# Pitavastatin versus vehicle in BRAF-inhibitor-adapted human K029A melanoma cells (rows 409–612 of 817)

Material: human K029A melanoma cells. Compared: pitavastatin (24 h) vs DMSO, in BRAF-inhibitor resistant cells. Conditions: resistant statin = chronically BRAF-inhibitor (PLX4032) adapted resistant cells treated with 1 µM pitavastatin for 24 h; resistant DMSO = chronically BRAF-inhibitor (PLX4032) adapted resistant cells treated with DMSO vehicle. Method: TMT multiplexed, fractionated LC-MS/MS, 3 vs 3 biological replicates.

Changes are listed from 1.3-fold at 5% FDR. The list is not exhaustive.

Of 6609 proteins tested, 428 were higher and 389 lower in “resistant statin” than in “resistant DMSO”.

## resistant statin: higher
- ITPR2 Inositol 1,4,5-trisphosphate-gated calcium channel ITPR2 [Q14571]	1.5-fold, 3/3 agree, q=7e-07
- SLC16A6 Monocarboxylate transporter 7 [O15403]	1.5-fold, 3/3 agree, q=0.03
- CALCOCO1 Calcium-binding and coiled-coil domain-containing protein 1 [Q9P1Z2]	1.5-fold, 3/3 agree, q=6e-07
- ABCD1 ATP-binding cassette sub-family D member 1 [P33897]	1.5-fold, 3/3 agree, q=2e-06
- COL4A2 Collagen alpha-2(IV) chain [P08572]	1.5-fold, 3/3 agree, q=4e-07
- ADD3 Gamma-adducin [Q9UEY8]	1.5-fold, 3/3 agree, q=7e-07
- PLEKHG5 Pleckstrin homology domain-containing family G member 5 [O94827]	1.5-fold, 3/3 agree, q=2e-05
- FAM234A Protein FAM234A [Q9H0X4]	1.5-fold, 3/3 agree, q=4e-05
- FZD1 Frizzled-1 [Q9UP38]	1.5-fold, 3/3 agree, q=1e-05
- SLC44A1 Choline transporter-like protein 1 [Q8WWI5]	1.5-fold, 3/3 agree, q=2e-06
- PRKCSH Glucosidase 2 subunit beta [K7ELL7]	1.5-fold, 3/3 agree, q=9e-07
- UBL3 Ubiquitin-like protein 3 [O95164]	1.5-fold, 3/3 agree, q=5e-05
- LY75 Lymphocyte antigen 75 [O60449]	1.5-fold, 3/3 agree, q=0.0004
- ZKSCAN1 Zinc finger protein with KRAB and SCAN domains 1 [P17029]	1.5-fold, 3/3 agree, q=8e-07
- PRUNE2 Protein prune homolog 2 [Q8WUY3]	1.5-fold, 3/3 agree, q=0.005
- PTMA Prothymosin alpha [H7C2N1]	1.5-fold, 3/3 agree, q=4e-06
- GM2A Ganglioside GM2 activator [P17900]	1.5-fold, 3/3 agree, q=4e-06
- ZNF608 Zinc finger protein 608 [Q9ULD9]	1.5-fold, 3/3 agree, q=9e-06
- S100A13 Protein S100-A13 [Q99584]	1.5-fold, 3/3 agree, q=1e-06
- IBTK Inhibitor of Bruton tyrosine kinase [Q9P2D0]	1.5-fold, 3/3 agree, q=8e-07
- CD58 Lymphocyte function-associated antigen 3 [P19256]	1.5-fold, 3/3 agree, q=2e-06
- SUN2 SUN domain-containing protein 2 [Q9UH99]	1.5-fold, 3/3 agree, q=1e-06
- EXOC6B Exocyst complex component [A0A0U1RRB6]	1.5-fold, 3/3 agree, q=0.0002
- CD46 Membrane cofactor protein [P15529]	1.5-fold, 3/3 agree, q=9e-07
- KDM5B Lysine-specific demethylase 5B [Q9UGL1]	1.5-fold, 3/3 agree, q=2e-05
- SNTB1 Beta-1-syntrophin [Q13884]	1.4-fold, 3/3 agree, q=1e-06
- AKAP12 A-kinase anchor protein 12 [Q02952]	1.4-fold, 3/3 agree, q=9e-07
- SSH3 Protein phosphatase Slingshot homolog 3 [Q8TE77]	1.4-fold, 3/3 agree, q=0.0001
- IGSF8 Immunoglobulin superfamily member 8 [Q969P0]	1.4-fold, 3/3 agree, q=2e-05
- NFU1 NFU1 iron-sulfur cluster scaffold homolog, mitochondrial [Q9UMS0]	1.4-fold, 3/3 agree, q=0.0007
- HDAC4 Histone deacetylase 4 [P56524]	1.4-fold, 3/3 agree, q=7e-05
- ZDHHC20 Palmitoyltransferase ZDHHC20 [Q5W0Z9]	1.4-fold, 3/3 agree, q=9e-06
- CENPE Centromere-associated protein E [Q02224]	1.4-fold, 3/3 agree, q=9e-07
- MARCKSL1 MARCKS-related protein [P49006]	1.4-fold, 3/3 agree, q=3e-06
- TBC1D10A TBC1 domain family member 10A [Q9BXI6]	1.4-fold, 3/3 agree, q=0.0002
- SYK Tyrosine-protein kinase SYK [P43405]	1.4-fold, 3/3 agree, q=0.009
- PJA2 E3 ubiquitin-protein ligase Praja-2 [O43164]	1.4-fold, 3/3 agree, q=1e-05
- CD99L2 CD99 antigen-like protein 2 [Q8TCZ2]	1.4-fold, 3/3 agree, q=7e-05
- NOTCH2 Neurogenic locus notch homolog protein 2 [Q04721]	1.4-fold, 3/3 agree, q=1e-06
- CLYBL Citramalyl-CoA lyase, mitochondrial [Q8N0X4]	1.4-fold, 3/3 agree, q=0.0007
- CLDND1 Claudin domain-containing protein 1 [A0A0R4J2F2]	1.4-fold, 3/3 agree, q=2e-06
- SLC52A2 Solute carrier family 52, riboflavin transporter, member 2 [Q9HAB3]	1.4-fold, 3/3 agree, q=0.0004
- MELTF Melanotransferrin [P08582]	1.4-fold, 3/3 agree, q=1e-06
- RUBCN Run domain Beclin-1-interacting and cysteine-rich domain-containing protein [Q92622]	1.4-fold, 3/3 agree, q=0.004
- RAB21 Ras-related protein Rab-21 [Q9UL25]	1.4-fold, 3/3 agree, q=2e-06
- SPPL2B Signal peptide peptidase-like 2B [Q8TCT7]	1.4-fold, 3/3 agree, q=0.0004
- PTPRA Receptor-type tyrosine-protein phosphatase alpha [P18433]	1.4-fold, 3/3 agree, q=8e-05
- PLEKHB2 Pleckstrin homology domain-containing family B member 2 [B7WPA5]	1.4-fold, 3/3 agree, q=5e-06
- PECR Peroxisomal trans-2-enoyl-CoA reductase [Q9BY49]	1.4-fold, 3/3 agree, q=0.004
- RPLP2 Large ribosomal subunit protein P2 [P05387]	1.4-fold, 3/3 agree, q=1e-06
- GJA9-MYCBP c-Myc-binding protein [A0A087WV05]	1.4-fold, 3/3 agree, q=7e-06
- SLC27A3 Long-chain fatty acid transport protein 3 [X6R3N0]	1.4-fold, 3/3 agree, q=0.01
- LRP10 Low-density lipoprotein receptor-related protein 10 [Q7Z4F1]	1.4-fold, 3/3 agree, q=4e-06
- SERINC5 Serine incorporator 5 [Q86VE9]	1.4-fold, 3/3 agree, q=0.005
- DBN1 Drebrin [Q16643]	1.4-fold, 3/3 agree, q=2e-06
- RETSAT All-trans-retinol 13,14-reductase [Q6NUM9]	1.4-fold, 3/3 agree, q=3e-06
- GCSH Glycine cleavage system H protein, mitochondrial [P23434]	1.4-fold, 3/3 agree, q=0.0002
- ABHD16A Phosphatidylserine lipase ABHD16A [O95870]	1.4-fold, 3/3 agree, q=8e-06
- NEFL Neurofilament light polypeptide [P07196]	1.4-fold, 3/3 agree, q=2e-06
- TTYH3 Protein tweety homolog 3 [Q9C0H2]	1.4-fold, 3/3 agree, q=0.003
- NLRX1 NLR family member X1 [Q86UT6]	1.4-fold, 3/3 agree, q=2e-06
- RAB11A Ras-related protein Rab-11A [P62491]	1.4-fold, 3/3 agree, q=5e-06
- CDC42BPA Serine/threonine-protein kinase MRCK alpha [Q5VT25]	1.4-fold, 3/3 agree, q=2e-06
- GSN Gelsolin [P06396]	1.4-fold, 3/3 agree, q=2e-06
- HLA-E HLA class I histocompatibility antigen, alpha chain E [P13747]	1.4-fold, 3/3 agree, q=6e-05
- ACADS Short-chain specific acyl-CoA dehydrogenase, mitochondrial [P16219]	1.4-fold, 3/3 agree, q=9e-05
- H7BYZ3 EF-hand domain-containing protein	1.4-fold, 3/3 agree, q=0.0001
- APOE Apolipoprotein E [P02649]	1.4-fold, 3/3 agree, q=6e-05
- GID8 Glucose-induced degradation protein 8 homolog [Q9NWU2]	1.4-fold, 3/3 agree, q=0.0002
- CCPG1 Cell cycle progression protein 1 [Q9ULG6]	1.4-fold, 3/3 agree, q=9e-05
- P3H1 Prolyl 3-hydroxylase 1 [Q32P28]	1.4-fold, 3/3 agree, q=6e-05
- CHSY1 Chondroitin sulfate synthase 1 [Q86X52]	1.4-fold, 3/3 agree, q=1e-05
- TEP1 Telomerase protein component 1 [Q99973]	1.4-fold, 3/3 agree, q=0.004
- KIAA0319L Dyslexia-associated protein KIAA0319-like protein [Q8IZA0]	1.4-fold, 3/3 agree, q=0.0001
- BACE2 Beta-secretase 2 [Q9Y5Z0]	1.4-fold, 3/3 agree, q=2e-05
- LTBR Tumor necrosis factor receptor superfamily member 3 [P36941]	1.4-fold, 3/3 agree, q=6e-05
- ESYT2 Extended synaptotagmin-2 [A0FGR8]	1.4-fold, 3/3 agree, q=3e-06
- ENDOD1 Endonuclease domain-containing 1 protein [O94919]	1.4-fold, 3/3 agree, q=7e-06
- DNMT3A DNA (cytosine-5)-methyltransferase 3A [Q9Y6K1]	1.4-fold, 3/3 agree, q=5e-05
- ACSF2 Medium-chain acyl-CoA ligase ACSF2, mitochondrial [Q96CM8]	1.4-fold, 3/3 agree, q=3e-05
- CTSB Cathepsin B [P07858]	1.4-fold, 3/3 agree, q=0.0008
- CIB1 Calcium and integrin-binding protein 1 [Q99828]	1.4-fold, 3/3 agree, q=0.0001
- MFAP3 Microfibril-associated glycoprotein 3 [P55082]	1.4-fold, 3/3 agree, q=0.001
- DDAH2 Putative hydrolase DDAH2 [O95865]	1.4-fold, 3/3 agree, q=4e-06
- DIP2C Disco-interacting protein 2 homolog C [A0A0U1RQW6]	1.4-fold, 3/3 agree, q=0.02
- CHPF2 Chondroitin sulfate glucuronyltransferase [Q9P2E5]	1.4-fold, 3/3 agree, q=0.0004
- MYO1E Unconventional myosin-Ie [Q12965]	1.4-fold, 3/3 agree, q=4e-06
- CRELD2 Protein disulfide isomerase CRELD2 [Q6UXH1]	1.4-fold, 3/3 agree, q=0.02
- GPR161 G-protein coupled receptor 161 [Q8N6U8]	1.4-fold, 3/3 agree, q=0.005
- SORT1 Sortilin [Q99523]	1.4-fold, 3/3 agree, q=0.009
- GALNT4 Polypeptide N-acetylgalactosaminyltransferase 4 [Q8N4A0]	1.4-fold, 3/3 agree, q=6e-06
- PHF21A PHD finger protein 21A [Q96BD5]	1.4-fold, 3/3 agree, q=0.0001
- TRIM2 Tripartite motif-containing protein 2 [Q9C040]	1.4-fold, 3/3 agree, q=4e-06
- PCDHGB2 Protocadherin gamma-B2 [Q9Y5G2]	1.4-fold, 3/3 agree, q=0.0001
- H0Y626 RING-type E3 ubiquitin transferase	1.4-fold, 3/3 agree, q=3e-06
- ADGRE5 Adhesion G protein-coupled receptor E5 [P48960]	1.4-fold, 3/3 agree, q=4e-06
- PHF1 PHD finger protein 1 [O43189]	1.4-fold, 3/3 agree, q=0.0001
- ANO1 Anoctamin-1 [Q5XXA6]	1.4-fold, 3/3 agree, q=1e-05
- EMC10 ER membrane protein complex subunit 10 [M0R2A0]	1.4-fold, 3/3 agree, q=0.0007
- HELZ2 3'-5' exoribonuclease HELZ2 [Q9BYK8]	1.4-fold, 3/3 agree, q=0.006
- SLFN5 Schlafen family member 5 [Q08AF3]	1.4-fold, 3/3 agree, q=4e-06
- NBR1 Next to BRCA1 gene 1 protein [Q14596]	1.4-fold, 3/3 agree, q=4e-06

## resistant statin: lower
- LIMCH1 LIM and calponin homology domains-containing protein 1 [G5EA03]	1.4-fold, 3/3 agree, q=1e-06
- POLE3 DNA polymerase epsilon subunit 3 [Q9NRF9]	1.4-fold, 3/3 agree, q=1e-05
- SHROOM2 Protein Shroom2 [Q13796]	1.4-fold, 3/3 agree, q=2e-06
- SH3BP4 SH3 domain-binding protein 4 [Q9P0V3]	1.4-fold, 3/3 agree, q=0.0001
- PINX1 PIN2/TERF1-interacting telomerase inhibitor 1 [Q96BK5]	1.4-fold, 3/3 agree, q=4e-06
- CEP135 Centrosomal protein of 135 kDa [Q66GS9]	1.4-fold, 3/3 agree, q=0.0004
- CDK1 Cell division cycle 2, G1 to S and G2 to M, isoform CRA_a [A0A024QZP7]	1.4-fold, 3/3 agree, q=1e-06
- LARP4 La-related protein 4 [Q71RC2]	1.4-fold, 3/3 agree, q=1e-06
- TPRN Taperin [Q4KMQ1]	1.4-fold, 3/3 agree, q=0.003
- RHPN2 Rhophilin-2 [Q8IUC4]	1.4-fold, 3/3 agree, q=2e-05
- RAB34 Ras-related protein Rab-34 [Q9BZG1]	1.4-fold, 3/3 agree, q=1e-06
- JPT2 Jupiter microtubule associated homolog 2 [Q9H910]	1.4-fold, 3/3 agree, q=1e-06
- CNTLN Centlein [Q9NXG0]	1.4-fold, 3/3 agree, q=0.0002
- AEBP2 Zinc finger protein AEBP2 [Q6ZN18]	1.4-fold, 3/3 agree, q=1e-06
- THAP4 Peroxynitrite isomerase THAP4 [Q8WY91]	1.4-fold, 3/3 agree, q=2e-06
- RAB29 Ras-related protein Rab-7L1 [O14966]	1.4-fold, 3/3 agree, q=0.0007
- FOSL1 Fos-related antigen 1 [P15407]	1.4-fold, 3/3 agree, q=2e-06
- SSX2 Protein SSX2 [Q16385]	1.4-fold, 3/3 agree, q=2e-06
- ZSCAN25 Zinc finger and SCAN domain-containing protein 25 [Q6NSZ9]	1.4-fold, 3/3 agree, q=3e-05
- PRIM2 DNA primase large subunit [P49643]	1.4-fold, 3/3 agree, q=2e-06
- MCRIP2 MAPK regulated corepressor interacting protein 2 [Q9BUT9]	1.4-fold, 3/3 agree, q=0.0003
- CASP4 Caspase-4 [P49662]	1.4-fold, 3/3 agree, q=1e-06
- CIP2A Protein CIP2A [A0A087X211]	1.4-fold, 3/3 agree, q=2e-06
- SDCCAG8 Serologically defined colon cancer antigen 8 [Q86SQ7]	1.4-fold, 3/3 agree, q=0.002
- DPH5 Diphthine methyl ester synthase [Q9H2P9]	1.4-fold, 3/3 agree, q=1e-05
- DIAPH3 Protein diaphanous homolog 3 [Q9NSV4]	1.4-fold, 3/3 agree, q=6e-05
- ETNK1 Ethanolamine kinase 1 [Q9HBU6]	1.4-fold, 3/3 agree, q=6e-05
- KIFC1 Kinesin-like protein KIFC1 [Q9BW19]	1.4-fold, 3/3 agree, q=2e-06
- RBM18 Probable RNA-binding protein 18 [Q96H35]	1.4-fold, 3/3 agree, q=5e-06
- SPG21 Maspardin [Q9NZD8]	1.4-fold, 3/3 agree, q=2e-06
- PPP1R15B Protein phosphatase 1 regulatory subunit 15B [Q5SWA1]	1.4-fold, 3/3 agree, q=0.001
- MASTL Serine/threonine-protein kinase greatwall [Q96GX5]	1.4-fold, 3/3 agree, q=2e-06
- RLIG1 RNA ligase 1 [Q8N999]	1.4-fold, 3/3 agree, q=8e-06
- TSR3 18S rRNA aminocarboxypropyltransferase [Q9UJK0]	1.4-fold, 3/3 agree, q=6e-05
- ATAD5 ATPase family AAA domain-containing protein 5 [Q96QE3]	1.4-fold, 3/3 agree, q=2e-06
- RASAL2 Ras GTPase-activating protein nGAP [Q9UJF2]	1.4-fold, 3/3 agree, q=3e-06
- COQ7 NADPH-dependent 3-demethoxyubiquinone 3-hydroxylase, mitochondrial [Q99807]	1.4-fold, 3/3 agree, q=0.0003
- MORF4L1 cDNA FLJ38504 fis, clone HCHON2000156, highly similar to Mortality factor 4-like protein 1 [B3KTM8]	1.4-fold, 3/3 agree, q=2e-05
- PMS1 PMS1 protein homolog 1 [P54277]	1.4-fold, 3/3 agree, q=5e-06
- RER1 Protein RER1 [O15258]	1.4-fold, 3/3 agree, q=2e-05
- RNASEH2A Ribonuclease H2 subunit A [O75792]	1.4-fold, 3/3 agree, q=6e-06
- CDC45 Cell division control protein 45 homolog [O75419]	1.4-fold, 3/3 agree, q=4e-05
- STXBP4 Syntaxin-binding protein 4 [Q6ZWJ1]	1.4-fold, 3/3 agree, q=0.0005
- PPP1CC Serine/threonine-protein phosphatase PP1-gamma catalytic subunit [P36873]	1.4-fold, 3/3 agree, q=0.0002
- ANKRD40 Ankyrin repeat domain-containing protein 40 [Q6AI12]	1.4-fold, 3/3 agree, q=0.0003
- PUDP Pseudouridine-5'-phosphatase [Q08623]	1.4-fold, 3/3 agree, q=0.006
- CEP55 Centrosomal protein of 55 kDa [Q53EZ4]	1.4-fold, 3/3 agree, q=3e-06
- UBE2E1 Ubiquitin-conjugating enzyme E2 E1 [P51965]	1.4-fold, 3/3 agree, q=0.0008
- DHX32 Putative pre-mRNA-splicing factor ATP-dependent RNA helicase DHX32 [Q7L7V1]	1.4-fold, 3/3 agree, q=2e-05
- FOXC1 Forkhead box protein C1 [Q12948]	1.4-fold, 3/3 agree, q=2e-05
- TSEN34 tRNA-splicing endonuclease subunit Sen34 [Q9BSV6]	1.4-fold, 3/3 agree, q=5e-06
- TCF3 Transcription factor E2-alpha [X6REB3]	1.4-fold, 3/3 agree, q=0.0002
- MTSS2 Protein MTSS 2 [Q765P7]	1.4-fold, 3/3 agree, q=0.003
- RABGGTB Geranylgeranyl transferase type-2 subunit beta [P53611]	1.4-fold, 3/3 agree, q=3e-06
- RAB23 Ras-related protein Rab-23 [Q9ULC3]	1.4-fold, 3/3 agree, q=0.0007
- CEP83 Centrosomal protein of 83 kDa [Q9Y592]	1.4-fold, 3/3 agree, q=0.0004
- SPICE1 Spindle and centriole-associated protein 1 [Q8N0Z3]	1.4-fold, 3/3 agree, q=7e-06
- TRIM44 Tripartite motif-containing protein 44 [Q96DX7]	1.4-fold, 3/3 agree, q=3e-06
- HAUS1 HAUS augmin-like complex subunit 1 [Q96CS2]	1.4-fold, 3/3 agree, q=2e-05
- CDK14 Cyclin-dependent kinase 14 [O94921]	1.4-fold, 3/3 agree, q=0.0005
- GTSF1 Family with sequence similarity 112, member B, isoform CRA_b [G3V1V4]	1.4-fold, 3/3 agree, q=6e-05
- PM20D2 Xaa-Arg dipeptidase [Q8IYS1]	1.4-fold, 3/3 agree, q=4e-06
- CEP57 Centrosomal protein of 57 kDa [Q86XR8]	1.4-fold, 3/3 agree, q=0.002
- RMI1 RecQ-mediated genome instability protein 1 [Q9H9A7]	1.4-fold, 3/3 agree, q=1e-05
- CCDC138 Coiled-coil domain-containing protein 138 [Q96M89]	1.4-fold, 3/3 agree, q=0.0008
- GGA2 ADP-ribosylation factor-binding protein GGA2 [Q9UJY4]	1.4-fold, 3/3 agree, q=1e-05
- CDC34 Ubiquitin-conjugating enzyme E2 R1 [P49427]	1.4-fold, 3/3 agree, q=0.002
- YAE1 Protein YAE1 homolog [Q9NRH1]	1.4-fold, 3/3 agree, q=0.0004
- RAB3B Ras-related protein Rab-3B [P20337]	1.4-fold, 3/3 agree, q=0.0007
- PALM Paralemmin-1 [O75781]	1.4-fold, 3/3 agree, q=0.01
- FANCB Fanconi anemia group B protein [Q8NB91]	1.4-fold, 3/3 agree, q=4e-06
- LIMA1 LIM domain and actin-binding protein 1 [Q9UHB6]	1.4-fold, 3/3 agree, q=4e-06
- IPMK Inositol polyphosphate multikinase [Q8NFU5]	1.4-fold, 3/3 agree, q=0.0002
- NEDD4L E3 ubiquitin-protein ligase NEDD4-like [Q96PU5]	1.4-fold, 3/3 agree, q=4e-06
- RAB3C Ras-related protein Rab-3C [Q96E17]	1.4-fold, 3/3 agree, q=0.009
- RPS6KB1 Ribosomal protein S6 kinase beta-1 [P23443]	1.4-fold, 3/3 agree, q=9e-06
- DEPDC7 DEP domain-containing protein 7 [Q96QD5]	1.4-fold, 3/3 agree, q=9e-06
- FAM111A Serine protease FAM111A [Q96PZ2]	1.4-fold, 3/3 agree, q=9e-05
- CCDC86 Coiled-coil domain-containing protein 86 [Q9H6F5]	1.4-fold, 3/3 agree, q=5e-06
- TXNL4B Thioredoxin-like protein 4B [Q9NX01]	1.4-fold, 3/3 agree, q=5e-06
- FIRRM FIGNL1-interacting regulator of recombination and mitosis [Q9NSG2]	1.4-fold, 3/3 agree, q=0.003
- GCC1 GRIP and coiled-coil domain-containing protein 1 [Q96CN9]	1.4-fold, 3/3 agree, q=5e-06
- TGM2 Protein-glutamine gamma-glutamyltransferase 2 [P21980]	1.4-fold, 3/3 agree, q=5e-06
- C12orf45 NOP protein chaperone 1 [A0A087WT30]	1.4-fold, 3/3 agree, q=0.0005
- TCF12 Transcription factor 12 [Q99081]	1.4-fold, 3/3 agree, q=4e-06
- TIPIN TIMELESS-interacting protein [Q9BVW5]	1.4-fold, 3/3 agree, q=0.0002
- RAD18 E3 ubiquitin-protein ligase RAD18 [Q9NS91]	1.4-fold, 3/3 agree, q=5e-06
- MT1X Metallothionein-1X [P80297]	1.4-fold, 3/3 agree, q=3e-06
- EIF1AD Probable RNA-binding protein EIF1AD [Q8N9N8]	1.3-fold, 3/3 agree, q=8e-05
- CAPRIN1 Caprin-1 [Q14444]	1.3-fold, 3/3 agree, q=5e-06
- SRGAP1 SLIT-ROBO Rho GTPase-activating protein 1 [Q7Z6B7]	1.3-fold, 3/3 agree, q=6e-05
- NNMT Nicotinamide N-methyltransferase [P40261]	1.3-fold, 3/3 agree, q=5e-06
- GNAI1 Guanine nucleotide-binding protein G(i) subunit alpha-1 [P63096]	1.3-fold, 3/3 agree, q=0.0006
- TCEAL4 Transcription elongation factor A protein-like 4 [Q96EI5]	1.3-fold, 3/3 agree, q=2e-05
- ECD Protein ecdysoneless homolog [O95905]	1.3-fold, 3/3 agree, q=7e-06
- CFAP97 Cilia- and flagella-associated protein 97 [Q9P2B7]	1.3-fold, 3/3 agree, q=0.0005
- TRMT13 tRNA:m(4)X modification enzyme TRM13 homolog [Q9NUP7]	1.3-fold, 3/3 agree, q=8e-06
- TFDP1 Transcription factor Dp-1 [Q14186]	1.3-fold, 3/3 agree, q=0.0002
- RUNX1 Runt-related transcription factor 1 [Q01196]	1.3-fold, 3/3 agree, q=5e-06
- POC5 Centrosomal protein POC5 [Q8NA72]	1.3-fold, 3/3 agree, q=6e-06
- RBMS2 RNA-binding motif, single-stranded-interacting protein 2 [Q15434]	1.3-fold, 3/3 agree, q=0.002
- RRN3 RNA polymerase I-specific transcription initiation factor RRN3 [Q9NYV6]	1.3-fold, 3/3 agree, q=3e-05